# N-acylsphingosine amidohydrolase 1 (ASAH1), Chlorocebus sabaeus [A0A0D9RVZ2]

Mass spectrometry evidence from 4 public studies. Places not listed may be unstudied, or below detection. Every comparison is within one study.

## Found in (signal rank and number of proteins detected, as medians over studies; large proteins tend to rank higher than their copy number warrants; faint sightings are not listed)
* Vero E6 cells; no. 2200 of 4000 (1 study)
* Vero E6 cells (Chlorocebus sabaeus with Severe acute respiratory syndrome coronavirus 2); no. 2300 of 4300 (2 studies, 2200 to 2400)
* COS-7 cells; no. 4000 of 7900 (1 study)

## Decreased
* Vero E6 African green monkey kidney cells | SARS-CoV-2 infection (24 h) vs mock | 1.4× (n=3)